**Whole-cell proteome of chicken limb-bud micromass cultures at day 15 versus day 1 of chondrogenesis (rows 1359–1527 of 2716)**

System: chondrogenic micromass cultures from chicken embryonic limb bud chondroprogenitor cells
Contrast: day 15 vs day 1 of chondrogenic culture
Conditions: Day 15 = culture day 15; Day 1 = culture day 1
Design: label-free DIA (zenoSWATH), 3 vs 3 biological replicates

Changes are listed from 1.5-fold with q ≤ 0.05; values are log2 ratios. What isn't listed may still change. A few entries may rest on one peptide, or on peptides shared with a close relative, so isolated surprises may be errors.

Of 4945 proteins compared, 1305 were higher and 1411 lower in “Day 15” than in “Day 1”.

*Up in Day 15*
Uncharacterized protein (VMP1) [E1BWQ3]: +1.3, 3/3 agree; LEM domain-containing protein (LEMD2) [E1C2H4]: +1.3, 3/3 agree; EH domain containing 2 (LOC107049991) [A0A1D5PH79]: +1.3, 3/3 agree; Hydroxysteroid dehydrogenase-like protein 1 (HSDL1) [F1NLF1]: +1.3, 3/3 agree; Putative glutamine amidotransferase like class 1 domain containing 3A-like1 (GATD3AL1) [E1BQD1]: +1.3, 3/3 agree; Lymphocyte antigen 75 (DEC205) [Q4LDF5]: +1.3, 3/3 agree; Thioredoxin domain-containing protein 17 (TXNDC17) [R4GMD9]: +1.3, 3/3 agree; Uncharacterized protein (SORBS2) [A0A3Q2UI94]: +1.3, 3/3 agree; Uncharacterized protein (GNAO1) [A0A1D5P1I2]: +1.3, 3/3 agree; Methanethiol oxidase (SELENBP1) [H9KYX6]: +1.3, 3/3 agree; 2-phospho-D-glycerate hydro-lyase (ENO1) [A0A1L1RRN7]: +1.3, 3/3 agree; 4-alpha-glucanotransferase (AGL) [F1NX83]: +1.3, 3/3 agree; Biogenesis of lysosome-related organelles complex 1 subunit 5 (BLOC1S5) [A0A3Q2U186]: +1.3, 3/3 agree; Uncharacterized protein (DHRS7B) [A0A3Q2UBH5]: +1.3, 3/3 agree; GRIP domain-containing protein (GCC1) [A0A1D5PCW8]: +1.3, 3/3 agree; N-fatty-acyl-amino acid synthase/hydrolase PM20D1 (PM20D1) [A0A3Q2U7N5]: +1.3, 3/3 agree; Myosin-binding protein C, cardiac-type (MYBPC3) [A0A1D5PKM9]: +1.3, 2/2 agree; Uncharacterized protein (RCN1) [E1BXF4]: +1.3, 3/3 agree; Aldehyde dehydrogenase (NAD(+)) (ALDH7A1) [E1C4W4]: +1.3, 3/3 agree; Uncharacterized protein (VPS26A) [A0A1L1RM52]: +1.3, 3/3 agree; CN hydrolase domain-containing protein (NIT2) [A0A1D5P5K7]: +1.3, 3/3 agree; Uncharacterized protein (ADPGK) [F1NGR5]: +1.3, 3/3 agree; Transmembrane 9 superfamily member (TM9SF3) [A0A3Q2U3C3]: +1.3, 3/3 agree; AP-3 complex subunit mu-2 (AP3M1) [A0A1D5NUM5]: +1.3, 3/3 agree.
Flotillin (FLOT1) [A0A1D5PWD7]: +1.3, 3/3 agree; BAG domain-containing protein (BAG2) [R4GL30]: +1.3, 3/3 agree; Sugar phosphate phosphatase (ARMT1) [R4GFN8]: +1.3, 3/3 agree; Uncharacterized protein (PTTG1IP) [E1BSA4]: +1.3, 3/3 agree; Transcription factor p65 (REL) [F1P3A5]: +1.3, 3/3 agree; Uncharacterized protein (NT5C1B) [F1NV37]: +1.3, 3/3 agree; Store-operated calcium entry-associated regulatory factor (SARAF) [F1P4D5]: +1.3, 3/3 agree; PPM-type phosphatase domain-containing protein (PPM1H) [F1P551]: +1.3, 3/3 agree; Uncharacterized protein (TPM3) [A0A1L1RVU7]: +1.3, 3/3 agree; AP_endonuc_2 domain-containing protein (HYI) [A0A1D5P8C3]: +1.3, 3/3 agree; PH domain-containing protein (FERMT2) [A0A1D5PU09]: +1.3, 3/3 agree; Uncharacterized protein (SH3PXD2B) [E1C4J9]: +1.3, 3/3 agree; V-type proton ATPase subunit G (ATP6V1G1) [E1C3C6]: +1.3, 3/3 agree; 4HBT domain-containing protein (ACOT13) [A0A1L1RWX6]: +1.3, 3/3 agree; Protein transport protein SEC23 (SEC23A) [A0A1D5P0E2]: +1.3, 3/3 agree; Uncharacterized protein (PCASP1) [A0A3Q3AYY3]: +1.3, 2/2 agree; Uncharacterized protein (EEA1) [A0A1D5PHV9]: +1.3, 3/3 agree; Aminotran_5 domain-containing protein (SCLY) [E1BZJ9]: +1.3, 3/3 agree; Uncharacterized protein (A0A3Q2U2F9): +1.3, 3/3 agree; Macro domain-containing protein (OARD1) [Q5ZHP2]: +1.2, 3/3 agree; Metastasin (R4GH93): +1.2, 3/3 agree; 2-hydroxyacyl-CoA lyase 2 (ILVBL) [A0A3Q3AXS8]: +1.2, 3/3 agree; LAM_G_DOMAIN domain-containing protein (A0A3Q2UAZ7): +1.2, 3/3 agree; Uncharacterized protein (CPNE1) [E1BQ84]: +1.2, 3/3 agree.
Isoleucyl-tRNA synthetase (IARS2) [F1P399]: +1.2, 3/3 agree; Uncharacterized protein (MTCH1) [A0A3Q2TUU9]: +1.2, 3/3 agree; Tripartite motif containing 25 (TRIM25) [A0A0B5H7I8]: +1.2, 3/3 agree; Letm1 RBD domain-containing protein (LOC107049895) [A0A3Q2UNB9]: +1.2, 3/3 agree; Autophagy-related protein 101 (ATG101) [A0A1L1S0P7]: +1.2, 3/3 agree; Secretory carrier-associated membrane protein (SCAMP4) [E1BQX4]: +1.2, 3/3 agree; Uncharacterized protein (NUP210) [F1NZB4]: +1.2, 3/3 agree; Uroporphyrinogen decarboxylase (UROD) [F1NBI2]: +1.2, 3/3 agree; P2X purinoceptor (P2RX4) [Q9PU37]: +1.2, 3/3 agree; Malate dehydrogenase (MDH2) [E1BVT3]: +1.2, 3/3 agree; Aminotran_1_2 domain-containing protein (GPT2) [A0A1D5PND8]: +1.2, 3/3 agree; Protein archease (ZBTB8OS) [A0A3Q3A913]: +1.2, 3/3 agree; Cleft lip and palate transmembrane protein 1-like protein (CLPTM1L) [F1NME5]: +1.2, 3/3 agree; Uncharacterized protein (PPFIBP1) [E1C1C3]: +1.2, 3/3 agree; Caldesmon (CALD1) [A0A1L1RKY9]: +1.2, 3/3 agree; PX domain-containing protein (SNX11) [H9L0R3]: +1.2, 3/3 agree; ATP-dependent 6-phosphofructokinase (pfk) [Q8AYP9]: +1.2, 3/3 agree; Argininosuccinate lyase (ASL2) [A0A1L1RIY4]: +1.2, 3/3 agree; FHA domain-containing protein (SLMAP) [F1N8D3]: +1.2, 3/3 agree; Leucine-rich repeat-containing protein 59 (LRRC59) [F1NU90]: +1.2, 3/3 agree; Rho-associated protein kinase 2 (ROCK1) [A0A1D5NWB8]: +1.2, 3/3 agree; Ras-related protein Rab-23 (Rab23) [A8VIF4]: +1.2, 3/3 agree; Phosphatidate cytidylyltransferase (CDS2) [A0A5P9VLA0]: +1.2, 3/3 agree; WASH complex subunit 5 (KIAA0196) [A0A1D5PIR3]: +1.2, 3/3 agree.
Calpain-1 catalytic subunit (CAPN1) [B6V3H7]: +1.2, 3/3 agree; Uncharacterized protein (PLEKHF1) [E1BSW6]: +1.2, 3/3 agree; DUF1907 domain-containing protein (C1H11ORF54) [F1NY09]: +1.2, 3/3 agree; Uncharacterized protein (LRRC57) [A0A1L1RZ25]: +1.2, 3/3 agree; GATOR complex protein SEC13 (SEC13) [A0A1D5NYF8]: +1.2, 3/3 agree; 1-acyl-sn-glycerol-3-phosphate acyltransferase (AGPAT2) [E1BTF7]: +1.2, 3/3 agree; Sushi repeat-containing protein SRPX2 (SRPX2) [A0A3Q2U607]: +1.2, 3/3 agree; ANK_REP_REGION domain-containing protein (UACA) [A0A1D5NVV9]: +1.2, 3/3 agree; Uncharacterized protein (SBF2) [E1C7M2]: +1.2, 3/3 agree; Tyrosine-protein kinase (FER) [E1C7Z1]: +1.2, 3/3 agree; Retinal rod rhodopsin-sensitive cGMP 3',5'-cyclic phosphodiesterase subunit delta (PDE6D) [A0A1D5P2A3]: +1.2, 3/3 agree; HpcH_HpaI domain-containing protein (CLYBL) [F1P0L3]: +1.2, 3/3 agree; AB hydrolase-1 domain-containing protein (EPHX2) [A0A1D6UPS7]: +1.2, 3/3 agree.

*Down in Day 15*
Dihydrolipoamide acetyltransferase component of pyruvate dehydrogenase complex (PDHX) [Q5F3G9]: -1.2, 3/3 agree; RING-type E3 ubiquitin transferase (RCJMB04_18c10) [Q5ZJH3]: -1.2, 2/2 agree; Methylthioribulose-1-phosphate dehydratase (APIP) [A0A1D5PMW3]: -1.2, 3/3 agree; Amidohydro-rel domain-containing protein (LOC107053190) [A0A1D5P4C7]: -1.2, 3/3 agree; Casein kinase I isoform alpha (CSNK1A1) [F1NL64]: -1.2, 3/3 agree; Spermatid perinuclear RNA-binding protein (STRBP) [A0A1D5NXI6]: -1.2, 3/3 agree; Ribonucloprotein (NHP2) [A0A1D5P1P9]: -1.2, 3/3 agree; DCN1-like protein (DCUN1D5) [E1C9E9]: -1.2, 3/3 agree; Brix domain-containing protein (IMP4) [R4GJA5]: -1.2, 3/3 agree; Uncharacterized protein (MRPS33) [R4GM73]: -1.2, 3/3 agree; PKS_ER domain-containing protein (MECR) [A0A1D5PNH0]: -1.2, 3/3 agree; NADH dehydrogenase [ubiquinone] 1 alpha subcomplex subunit 2 (NDUFA2) [A0A1D5NVM2]: -1.2, 3/3 agree; 55 kDa erythrocyte membrane protein (MPP1) [A0A3Q2U0N7]: -1.2, 2/2 agree; Uncharacterized protein (SNRPB2) [R4GH36]: -1.2, 3/3 agree; Reticulon (RTN4) [A0A1D5PPG9]: -1.2, 2/2 agree; DRIM domain-containing protein (UTP20) [E1BVC5]: -1.2, 3/3 agree; PDZ domain-containing protein (AHNAK2) [A0A3Q2TW12]: -1.2, 3/3 agree; LsmAD domain-containing protein (ATXN2L) [A0A1D5PZ01]: -1.2, 3/3 agree; Tripartite motif containing 33 (TRIM33) [F1P5H8]: -1.2, 2/2 agree; Transportin 3 (A0A1D5PDV1): -1.2, 3/3 agree; EF_TS domain-containing protein (TSFM) [A0A3Q3AXB0]: -1.2, 3/3 agree; Uncharacterized protein (CLASP1) [A0A1D5NYY2]: -1.2, 3/3 agree; Anaphase-promoting complex subunit 4 (ANAPC4) [A0A1D5PB71]: -1.2, 3/3 agree; NADH dehydrogenase [ubiquinone] 1 alpha subcomplex subunit 6 (NDUFA6) [A0A1D5P4B1]: -1.2, 3/3 agree; Uncharacterized protein (BRD4) [A0A1D5NZQ0]: -1.2, 3/3 agree; Uncharacterized protein (SRSF4) [A0A3Q2UIV1]: -1.2, 3/3 agree; Uncharacterized protein (MTPAP) [F1NBW0]: -1.2, 3/3 agree; Ubiquitin carboxyl-terminal hydrolase (USP10) [A0A1D5PU96]: -1.2, 3/3 agree; Uncharacterized protein (ZC3H18) [E1C1G5]: -1.2, 3/3 agree; Uncharacterized protein (PDXDC1) [A0A1D5PXN7]: -1.2, 2/2 agree.
ENTH domain-containing protein (EPN2) [A0A3Q2UI02]: -1.2, 3/3 agree; HMG box domain-containing protein (HMG20B) [R4GGQ7]: -1.2, 2/2 agree; E2 ubiquitin-conjugating enzyme (UBE2K) [A0A1L1RJI2]: -1.2, 3/3 agree; Uncharacterized protein (BRD3) [E1C8U8]: -1.2, 3/3 agree; Transcriptional enhancer factor TEF-5 (TEAD3) [A0A1D5P2U0]: -1.2, 3/3 agree; Cyclin-T1 (CCNT1) [A0A3Q3ACK9]: -1.2, 3/3 agree; G domain-containing protein (NOA1) [A0A1D5PIQ9]: -1.2, 3/3 agree; Uncharacterized protein (NTMT1) [H9L0S2]: -1.2, 3/3 agree; WD_REPEATS_REGION domain-containing protein (UTP18) [E1C7Z0]: -1.2, 3/3 agree; RRP1B protein (RCJMB04_2g2) [Q5F481]: -1.2, 3/3 agree; Uncharacterized protein (THRAP3) [F1NY54]: -1.2, 3/3 agree; Spindlin (Q6YMW3): -1.2, 3/3 agree; Uncharacterized protein (ECHDC3) [A0A1L1RNJ2]: -1.2, 3/3 agree; Non-specific serine/threonine protein kinase (OXSR1) [A0A3Q2U9U9]: -1.2, 3/3 agree; Arginyl-tRNA synthetase (RARS2) [E1C229]: -1.2, 3/3 agree; TOG domain-containing protein (RANBP6) [A0A1D5P2W8]: -1.2, 3/3 agree; Uncharacterized protein (CBX1) [A0A1D5PEX8]: -1.2, 3/3 agree; Uncharacterized protein (TBL1X) [A0A1D5PI14]: -1.2, 3/3 agree; Lysine-specific histone demethylase (KDM1A) [A0A1D5P6W8]: -1.2, 3/3 agree; ER membrane protein complex subunit 6 (EMC6) [A0A1L1RMS8]: -1.1, 3/3 agree; E3 ubiquitin-protein ligase RNF170 (RNF170) [D5M8S4]: -1.1, 3/3 agree; Elongator complex protein 1 (IKBKAP) [F1P5L4]: -1.1, 3/3 agree; Nipped-B protein (LOC427025) [A0A3Q2UAU6]: -1.1, 3/3 agree; TARBP2 subunit of RISC loading complex (A0A1D5P6Q6): -1.1, 3/3 agree; [Histone H3]-trimethyl-L-lysine(4) demethylase (KDM5A) [F1NN75]: -1.1, 2/2 agree; RRM domain-containing protein (SRSF10) [Q5ZMR4]: -1.1, 3/3 agree; Thymosin beta (TMSB4X) [R4GF71]: -1.1, 3/3 agree; Testin (TES) [A0A1D5PRQ5]: -1.1, 3/3 agree; DNA-directed RNA polymerase subunit beta (POLR1B) [A0A1D5PW04]: -1.1, 3/3 agree; 39S ribosomal protein L9, mitochondrial (MRPL9) [A0A1D5PRM3]: -1.1, 3/3 agree.
Uncharacterized protein (ACADSB) [A0A1D5P6J0]: -1.1, 3/3 agree; Wiskott-Aldrich syndrome protein family member (WASF2) [H9L0D7]: -1.1, 3/3 agree; Uncharacterized protein (RSL1D1) [A0A1D5NWM7]: -1.1, 3/3 agree; RNA helicase (DDX27) [F1NQV5]: -1.1, 3/3 agree; 40S ribosomal protein S28 (RPS28) [A0A3Q2U825]: -1.1, 3/3 agree; Uncharacterized protein (UBR5) [A0A1D5PGS8]: -1.1, 3/3 agree; Uncharacterized protein (RBM12) [A0A1D5PFX6]: -1.1, 3/3 agree; Uncharacterized protein (EPS15) [F1NLF0]: -1.1, 3/3 agree; Uncharacterized protein (HEATR3) [Q5ZIS4]: -1.1, 3/3 agree; Ribonuclease P protein subunit p29 (POP4) [A0A1D5P962]: -1.1, 2/2 agree; Uncharacterized protein (PTGFRN) [A0A3Q3A7Q4]: -1.1, 3/3 agree; Mitochondrial nucleoid factor 1 (C26H6ORF125) [F1NC48]: -1.1, 3/3 agree; WD_REPEATS_REGION domain-containing protein (DCAF7) [Q5ZIT1]: -1.1, 3/3 agree; Very-long-chain (3R)-3-hydroxyacyl-CoA dehydratase (HACD2) [F6U467]: -1.1, 3/3 agree; Receptor protein-tyrosine kinase (EPHB3) [F1NIS8]: -1.1, 3/3 agree; Nuclear pore complex protein (NUP107) [A0A3Q2UD87]: -1.1, 3/3 agree; Ubiquitin-like domain-containing protein (UBTD2) [A0A1D5P5V6]: -1.1, 2/2 agree; Uncharacterized protein (CTNNB1) [A0A1D5NYE8]: -1.1, 3/3 agree; SAM domain-containing protein (BICC1) [A0A1D5PXG4]: -1.1, 3/3 agree; DNA-directed RNA polymerase II subunit E (POLR2E) [F1NHV9]: -1.1, 3/3 agree; Uncharacterized protein (TOM1L2) [A0A3Q2TXR5]: -1.1, 2/2 agree; Cobl domain-containing protein (COBLL1) [A0A1D5NZZ9]: -1.1, 3/3 agree; Eukaryotic translation initiation factor 1 (EIF1) [A0A1D5P2D3]: -1.1, 3/3 agree; RNA helicase (DHX36) [A0A1D5PHB6]: -1.1, 3/3 agree.